Title: Chlorocebus sabaeus LGALSL (Galectin) [A0A0D9RQE5]

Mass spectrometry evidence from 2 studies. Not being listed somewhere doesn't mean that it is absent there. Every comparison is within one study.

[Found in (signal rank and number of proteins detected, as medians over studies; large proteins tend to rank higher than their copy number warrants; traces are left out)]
  Vero E6 cells (Chlorocebus sabaeus with Severe acute respiratory syndrome coronavirus 2) — rank 3500 of 6100 (1 study)
  Vero E6 cells — rank 3600 of 6100 (1 study)
  COS-7 cells — rank 4400 of 7900 (1 study)